== Metabolic enzyme levels in human 786-O renal cell carcinoma cells by targeted proteomics ==

786-O is a human clear-cell renal cell carcinoma line that lacks functional VHL, so the hypoxia-inducible factor HIF-2α is stabilised even in normal oxygen. These are the parental, untreated cells from a study of resistance to sunitinib, a multi-kinase inhibitor used against kidney cancer. Proteins were measured with iMPAQT, a targeted mass spectrometry method that gives absolute amounts for a predefined set of metabolic enzymes, so structural and other non-metabolic proteins fall outside its scope.

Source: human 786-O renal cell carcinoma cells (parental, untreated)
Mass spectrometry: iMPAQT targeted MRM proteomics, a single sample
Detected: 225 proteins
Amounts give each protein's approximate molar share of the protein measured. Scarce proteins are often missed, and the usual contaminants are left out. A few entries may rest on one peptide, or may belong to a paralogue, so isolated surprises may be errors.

Gene name	Protein id	Description	Abundance (%)
GAPDH	P04406	Glyceraldehyde-3-phosphate dehydrogenase	20
ENO1	P06733	Alpha-enolase	10
LDHA	NP_001158886:	lactate dehydrogenase A	4.7
ALDOA	NP_000025:	aldolase A, fructose-bisphosphate	4
MIF	P14174	Macrophage migration inhibitory factor	3.8
PKM	P14618	Pyruvate kinase PKM	3.3
LYPLA1	O75608	Acyl-protein thioesterase 1	2.9
PGK1	P00558	Phosphoglycerate kinase 1	2.4
TKT	NP_001055:	transketolase	2.1
LDHB	NP_001167568:	lactate dehydrogenase B	1.9
AKR1B1	P15121	Aldo-keto reductase family 1 member B1	1.6
NME1	NP_000260:	non-metastatic cells 1, protein (NM23A) expressed in	1.6
MDH2	P40926	Malate dehydrogenase, mitochondrial	1
PRDX6	P30041	Peroxiredoxin-6	1
GOT2	P00505	Aspartate aminotransferase, mitochondrial	0.99
TALDO1	P37837	Transaldolase	0.9
PNPT1	Q8TCS8	Polyribonucleotide nucleotidyltransferase 1, mitochondrial	0.88
HPRT1	P00492	Hypoxanthine-guanine phosphoribosyltransferase	0.87
GPI	NP_000166:	glucose-6-phosphate isomerase	0.77
ACOT7	NP_009205:	acyl-CoA thioesterase 7	0.72
ATP5F1B	P06576	ATP synthase F(1) complex subunit beta, mitochondrial	0.69
GLO1	Q04760	Lactoylglutathione lyase	0.69
AADAT	NP_057312:	aminoadipate aminotransferase	0.68
PGD	P52209	6-phosphogluconate dehydrogenase, decarboxylating	0.6
PLOD2	NP_000926:	procollagen-lysine, 2-oxoglutarate 5-dioxygenase 2	0.6
ATP5A1	NP_001001937:	ATP synthase, H+ transporting, mitochondrial F1 complex, alpha subunit 1, cardiac muscle	0.58
SRM	P19623	Spermidine synthase	0.54
PAICS	NP_001072992:	phosphoribosylaminoimidazole carboxylase, phosphoribosylaminoimidazole succinocarboxamide synthetase	0.54
TXNRD1	NP_001087240:	thioredoxin reductase 1	0.53
NAMPT	P43490	Nicotinamide phosphoribosyltransferase	0.52
TECR	Q9NZ01	Very-long-chain enoyl-CoA reductase	0.52
ACO2	Q99798	Aconitate hydratase, mitochondrial	0.5
SORD	Q00796	Sorbitol dehydrogenase	0.49
MDH1	P40925	Malate dehydrogenase, cytoplasmic	0.49
DLD	P09622	Dihydrolipoyl dehydrogenase, mitochondrial	0.46
HADHA	P40939	Trifunctional enzyme subunit alpha, mitochondrial	0.45
ASNS	NP_001171546:	asparagine synthetase (glutamine-hydrolyzing)	0.44
SHMT2	NP_001159828:	serine hydroxymethyltransferase 2 (mitochondrial)	0.43
NUDT5	Q9UKK9	ADP-sugar pyrophosphatase	0.42
ATP5H	NP_001003785:	ATP synthase, H+ transporting, mitochondrial Fo complex, subunit d	0.41
AHCY	NP_000678:	adenosylhomocysteinase	0.4
CS	O75390	Citrate synthase, mitochondrial	0.4
IARS	NP_002152:	isoleucyl-tRNA synthetase	0.39
G6PD	NP_000393:	glucose-6-phosphate dehydrogenase	0.39
HSD17B10	NP_001032900:	hydroxysteroid (17-beta) dehydrogenase 10	0.38
COX4I1	P13073	Cytochrome c oxidase subunit 4 isoform 1, mitochondrial	0.37
ATIC	P31939	Bifunctional purine biosynthesis protein ATIC	0.36
ADH5	P11766	Alcohol dehydrogenase class-3	0.35
DTYMK	NP_001158503:	deoxythymidylate kinase (thymidylate kinase)	0.35
BLVRB	P30043	Flavin reductase (NADPH)	0.33
HEXA	P06865	Beta-hexosaminidase subunit alpha	0.32
ACAT1	P24752	Acetyl-CoA acetyltransferase, mitochondrial	0.32
ALDH18A1	NP_001017423:	aldehyde dehydrogenase 18 family, member A1	0.31
ATP5D	NP_001001975:	ATP synthase, H+ transporting, mitochondrial F1 complex, delta subunit	0.31
PNP	P00491	Purine nucleoside phosphorylase	0.31
PAFAH1B2	P68402	Platelet-activating factor acetylhydrolase IB subunit alpha2	0.29
AASDHPPT	Q9NRN7	L-aminoadipate-semialdehyde dehydrogenase-phosphopantetheinyl transferase	0.28
PGM1	P36871	Phosphoglucomutase-1	0.28
LAP3	P28838	Cytosol aminopeptidase	0.28
COMT	NP_000745:	catechol-O-methyltransferase	0.28
PAPSS2	NP_001015880:	3'-phosphoadenosine 5'-phosphosulfate synthase 2	0.28
DCI	NP_001171500:	dodecenoyl-CoA isomerase	0.28
NSDHL	NP_001123237:	NAD(P) dependent steroid dehydrogenase-like	0.27
COLGALT1	Q8NBJ5	Procollagen galactosyltransferase 1	0.27
AMPD2	NP_004028:	adenosine monophosphate deaminase 2	0.27
ECHS1	P30084	Enoyl-CoA hydratase, mitochondrial	0.27
MAT2A	P31153	S-adenosylmethionine synthase isoform type-2	0.26
AGPS	O00116	Alkyldihydroxyacetonephosphate synthase, peroxisomal	0.26
PLOD3	O60568	Multifunctional procollagen lysine hydroxylase and glycosyltransferase LH3	0.25
PGM2	Q96G03	Phosphopentomutase	0.24
COX7A2	P14406	Cytochrome c oxidase subunit 7A2, mitochondrial	0.24
PYCR1	NP_008838:	pyrroline-5-carboxylate reductase 1	0.24
ATP5C1	NP_001001973:	ATP synthase, H+ transporting, mitochondrial F1 complex, gamma polypeptide 1	0.24
PRPS1	P60891	Ribose-phosphate pyrophosphokinase 1	0.23
DHCR24	Q15392	Delta(24)-sterol reductase	0.23
UQCRC1	P31930	Cytochrome b-c1 complex subunit 1, mitochondrial	0.23
CTPS1	P17812	CTP synthase 1	0.23
GFUS	Q13630	GDP-L-fucose synthase	0.23
ATP5E	NP_001001977:	ATP synthase, H+ transporting, mitochondrial F1 complex, epsilon subunit	0.23
GLUD1	P00367	Glutamate dehydrogenase 1, mitochondrial	0.23
HADHB	P55084	Trifunctional enzyme subunit beta, mitochondrial	0.23
UGDH	NP_001171629:	UDP-glucose 6-dehydrogenase	0.22
ATP5MG	O75964	ATP synthase F(0) complex subunit g, mitochondrial	0.22
MGLL	NP_001003794:	monoglyceride lipase	0.21
ITPA	NP_258412:	inosine triphosphatase (nucleoside triphosphate pyrophosphatase)	0.21
UQCRB	P14927	Cytochrome b-c1 complex subunit 7	0.2
WARS	NP_004175:	tryptophanyl-tRNA synthetase	0.2
IDI1	Q13907	Isopentenyl-diphosphate Delta-isomerase 1	0.19
ACAA1	NP_001123882:	acetyl-CoA acyltransferase 1	0.19
MTHFD1	P11586	C-1-tetrahydrofolate synthase, cytoplasmic	0.18
PMM2	O15305	Phosphomannomutase 2	0.18
FDPS	NP_001129293:	farnesyl diphosphate synthase	0.18
SDHB	P21912	Succinate dehydrogenase [ubiquinone] iron-sulfur subunit, mitochondrial	0.17
HSD17B12	Q53GQ0	Very-long-chain 3-oxoacyl-CoA reductase	0.17
MVD	P53602	Diphosphomevalonate decarboxylase	0.17
SOAT1	P35610	Sterol O-acyltransferase 1	0.17
ATP6V1E1	NP_001034455:	ATPase, H+ transporting, lysosomal 31kDa, V1 subunit E1	0.16
QPRT	Q15274	Nicotinate-nucleotide pyrophosphorylase [carboxylating]	0.16
PGLS	O95336	6-phosphogluconolactonase	0.16
PHPT1	NP_001129333:	phosphohistidine phosphatase 1	0.16
UGP2	NP_001001521:	UDP-glucose pyrophosphorylase 2	0.16
PKM1	NP_872270:	pyruvate kinase, muscle1	0.15
UQCRQ	O14949	Cytochrome b-c1 complex subunit 8	0.15
ENOPH1	Q9UHY7	Enolase-phosphatase E1	0.15
UQCRFS1	P47985	Cytochrome b-c1 complex subunit Rieske, mitochondrial	0.14
BLVRA	P53004	Biliverdin reductase A	0.14
HMOX1	P09601	Heme oxygenase 1	0.14
GGH	Q92820	Gamma-glutamyl hydrolase	0.13
LPGAT1	Q92604	Acyl-CoA:lysophosphatidylglycerol acyltransferase 1	0.13
ACAT2	Q9BWD1	Acetyl-CoA acetyltransferase, cytosolic	0.12
NDUFB10	O96000	NADH dehydrogenase [ubiquinone] 1 beta subcomplex subunit 10	0.12
MBOAT7	NP_001139528:	membrane bound O-acyltransferase domain containing 7	0.12
NDUFS7	O75251	NADH dehydrogenase [ubiquinone] iron-sulfur protein 7, mitochondrial	0.12
ACACA	NP_942131:	acetyl-CoA carboxylase alpha	0.12
NT5E	P21589	5'-nucleotidase	0.12
SMS	P52788	Spermine synthase	0.12
LTA4H	P09960	Leukotriene A-4 hydrolase	0.12
MAT2B	Q9NZL9	Methionine adenosyltransferase 2 subunit beta	0.12
IMPA1	NP_001138350:	inositol(myo)-1(or 4)-monophosphatase 1	0.11
CMPK1	NP_001129612:	cytidine monophosphate (UMP-CMP) kinase 1, cytosolic	0.11
ADSS2	P30520	Adenylosuccinate synthetase isozyme 2	0.11
GBE1	Q04446	1,4-alpha-glucan-branching enzyme	0.11
PDHA1	NP_000275:	pyruvate dehydrogenase (lipoamide) alpha 1	0.11
FTH1	P02794	Ferritin heavy chain	0.1
BCAT1	NP_001171564:	branched chain amino-acid transaminase 1, cytosolic	0.1
GMPPA	NP_037467:	GDP-mannose pyrophosphorylase A	0.1
CMAS	Q8NFW8	N-acylneuraminate cytidylyltransferase	0.1
ATP6AP1	Q15904	V-type proton ATPase subunit S1	0.1
AGK	Q53H12	Acylglycerol kinase, mitochondrial	0.1
FAH	P16930	Fumarylacetoacetase	0.1
ATP6V1A	P38606	V-type proton ATPase catalytic subunit A	0.098
GRHPR	Q9UBQ7	Glyoxylate reductase/hydroxypyruvate reductase	0.095
ME2	NP_001161807:	malic enzyme 2, NAD(+)-dependent, mitochondrial	0.095
ALDH9A1	P49189	4-trimethylaminobutyraldehyde dehydrogenase	0.095
NDUFB4	NP_001161803:	NADH dehydrogenase (ubiquinone) 1 beta subcomplex, 4, 15kDa	0.093
GK	NP_000158:	glycerol kinase	0.092
DLST	P36957	Dihydrolipoyllysine-residue succinyltransferase component of 2-oxoglutarate dehydrogenase complex, mitochondrial	0.091
IDH3G	NP_004126:	isocitrate dehydrogenase 3 (NAD+) gamma	0.091
PYGB	P11216	Glycogen phosphorylase, brain form	0.088
ALDH2	P05091	Aldehyde dehydrogenase, mitochondrial	0.087
IMPDH1	NP_000874:	IMP (inosine 5'-monophosphate) dehydrogenase 1	0.086
CTPS2	NP_001137474:	CTP synthase II	0.086
GMPPB	NP_037466:	GDP-mannose pyrophosphorylase B	0.086
UMPS	P11172	Uridine 5'-monophosphate synthase	0.086
ATP6V1F	Q16864	V-type proton ATPase subunit F	0.085
NDUFA6	P56556	NADH dehydrogenase [ubiquinone] 1 alpha subcomplex subunit 6	0.082
ATP6V0D1	P61421	V-type proton ATPase subunit d 1	0.082
HK2	P52789	Hexokinase-2	0.08
VARS1	P26640	Valine--tRNA ligase	0.08
B4GALT1	P15291	Beta-1,4-galactosyltransferase 1	0.079
RRM1	P23921	Ribonucleoside-diphosphate reductase large subunit	0.079
ATP6V1B2	P21281	V-type proton ATPase subunit B, brain isoform	0.075
GNPDA1	P46926	Glucosamine-6-phosphate deaminase 1	0.075
AK3	Q9UIJ7	GTP:AMP phosphotransferase AK3, mitochondrial	0.075
NDUFA4	O00483	Cytochrome c oxidase subunit NDUFA4	0.074
ATP6V1H	NP_057025:	ATPase, H+ transporting, lysosomal 50/57kDa, V1 subunit H	0.072
IVD	NP_001152980:	isovaleryl-CoA dehydrogenase	0.072
NDUFS1	P28331	NADH-ubiquinone oxidoreductase 75 kDa subunit, mitochondrial	0.071
MPST	NP_001013454:	mercaptopyruvate sulfurtransferase	0.071
NDUFB5	O43674	NADH dehydrogenase [ubiquinone] 1 beta subcomplex subunit 5, mitochondrial	0.07
PGM3	O95394	Phosphoacetylglucosamine mutase	0.07
DCK	P27707	Deoxycytidine kinase	0.069
PYGL	NP_001157412:	phosphorylase, glycogen, liver	0.068
POLR2E	P19388	DNA-directed RNA polymerases I, II, and III subunit RPABC1	0.064
NTPCR	Q9BSD7	Cancer-related nucleoside-triphosphatase	0.064
PYCR3	Q53H96	Pyrroline-5-carboxylate reductase 3	0.063
DUT	NP_001020419:	deoxyuridine triphosphatase	0.062
PFKM	NP_000280:	phosphofructokinase, muscle	0.062
GALE	NP_000394:	UDP-galactose-4-epimerase	0.061
TST	Q16762	Thiosulfate sulfurtransferase	0.061
PMVK	Q15126	Phosphomevalonate kinase	0.06
SGPL1	O95470	Sphingosine-1-phosphate lyase 1	0.059
TK1	P04183	Thymidine kinase, cytosolic	0.058
GLB1	NP_000395:	galactosidase, beta 1	0.056
ATP6V1D	Q9Y5K8	V-type proton ATPase subunit D	0.055
HIBADH	P31937	3-hydroxyisobutyrate dehydrogenase, mitochondrial	0.055
NDUFA9	Q16795	NADH dehydrogenase [ubiquinone] 1 alpha subcomplex subunit 9, mitochondrial	0.052
HSD17B4	P51659	Peroxisomal multifunctional enzyme type 2	0.051
CAT	P04040	Catalase	0.051
GALK1	P51570	Galactokinase	0.049
INPP1	NP_001122400:	inositol polyphosphate-1-phosphatase	0.046
ADSL	P30566	Adenylosuccinate lyase	0.046
NUDT2	NP_001152:	nudix (nucleoside diphosphate linked moiety X)-type motif 2	0.045
PPAT	Q06203	Amidophosphoribosyltransferase	0.045
FDFT1	P37268	Squalene synthase	0.044
NDUFA8	P51970	NADH dehydrogenase [ubiquinone] 1 alpha subcomplex subunit 8	0.043
GPD2	NP_000399:	glycerol-3-phosphate dehydrogenase 2 (mitochondrial)	0.041
GGPS1	NP_001032354:	geranylgeranyl diphosphate synthase 1	0.039
GBA	NP_000148:	glucosidase, beta, acid	0.039
POLR1E	Q9GZS1	DNA-directed RNA polymerase I subunit RPA49	0.038
PMM1	Q92871	Phosphomannomutase 1	0.035
ALDH3A2	NP_000373:	aldehyde dehydrogenase 3 family, member A2	0.034
HADH	NP_001171634:	hydroxyacyl-CoA dehydrogenase	0.033
PRIM1	P49642	DNA primase small subunit	0.032
HMBS	NP_000181:	hydroxymethylbilane synthase	0.031
HMGCL	P35914	Hydroxymethylglutaryl-CoA lyase, mitochondrial	0.031
GMPR2	NP_001002000:	guanosine monophosphate reductase 2	0.03
SUCLA2	Q9P2R7	Succinate--CoA ligase [ADP-forming] subunit beta, mitochondrial	0.029
AHCYL1	O43865	S-adenosylhomocysteine hydrolase-like protein 1	0.029
PSPH	P78330	Phosphoserine phosphatase	0.029
CTH	NP_001177392:	cystathionase (cystathionine gamma-lyase)	0.028
GOT1	P17174	Aspartate aminotransferase, cytoplasmic	0.028
GPT2	NP_001135938:	glutamic pyruvate transaminase (alanine aminotransferase) 2	0.026
BCAT2	NP_001158245:	branched chain amino-acid transaminase 2, mitochondrial	0.026
GNPDA2	Q8TDQ7	Glucosamine-6-phosphate deaminase 2	0.025
NME7	NP_037462:	non-metastatic cells 7, protein expressed in (nucleoside-diphosphate kinase)	0.023
PAFAH1B3	NP_001139411:	platelet-activating factor acetylhydrolase 1b, catalytic subunit 3 (29kDa)	0.023
CBS	NP_000062:	cystathionine-beta-synthase	0.022
LSS	NP_001001438:	lanosterol synthase (2,3-oxidosqualene-lanosterol cyclase)	0.022
NDUFS6	O75380	NADH dehydrogenase [ubiquinone] iron-sulfur protein 6, mitochondrial	0.022
GMDS	O60547	GDP-mannose 4,6 dehydratase	0.02
DERA	Q9Y315	Deoxyribose-phosphate aldolase	0.019
DCXR	Q7Z4W1	L-xylulose reductase	0.017
SUCLG2	NP_001171070:	succinate-CoA ligase, GDP-forming, beta subunit	0.017
MTMR1	Q13613	Phosphatidylinositol-3-phosphate phosphatase MTMR1	0.017
PANK4	Q9NVE7	4'-phosphopantetheine phosphatase	0.017
CRYL1	Q9Y2S2	Lambda-crystallin homolog	0.017
MTMR6	Q9Y217	Phosphatidylinositol-3,5-bisphosphate 3-phosphatase MTMR6	0.015
LARS2	Q15031	Leucine--tRNA ligase, mitochondrial	0.014
MMUT	P22033	Methylmalonyl-CoA mutase, mitochondrial	0.014
NDUFV1	NP_001159574:	NADH dehydrogenase (ubiquinone) flavoprotein 1, 51kDa	0.012
UCKL1	NP_001180308:	uridine-cytidine kinase 1-like 1	0.011
NT5C2	NP_001127845:	5'-nucleotidase, cytosolic II	0.0093
AGPAT1	NP_006402:	1-acylglycerol-3-phosphate O-acyltransferase 1 (lysophosphatidic acid acyltransferase, alpha)	0.007
PSAT1	NP_066977:	phosphoserine aminotransferase 1	0.0047

Glycolytic enzymes lead the list, with GAPDH, alpha-enolase, lactate dehydrogenase A, aldolase A, pyruvate kinase and phosphoglycerate kinase 1 all near the top, which fits the strongly glycolytic metabolism of VHL-deficient kidney cancer cells. Pentose phosphate pathway enzymes (transketolase, transaldolase, 6-phosphogluconate dehydrogenase and glucose-6-phosphate dehydrogenase) are also well represented. Complex I subunits of the respiratory chain sit much lower than the TCA cycle enzymes malate dehydrogenase 2 and aconitase 2. Values are each protein's molar share of the total measured across the targeted panel, not amounts per cell.